# Uncharacterized protein (COL9A2), Sus scrofa

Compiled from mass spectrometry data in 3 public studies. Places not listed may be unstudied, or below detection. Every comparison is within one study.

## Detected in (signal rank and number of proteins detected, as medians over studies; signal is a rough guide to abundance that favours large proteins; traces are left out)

  articular cartilage | no. 9 of 520 (1 study)
  cartilage | no. 12 of 54 (1 study)
  granulosa cells | no. 2600 of 4300 (1 study)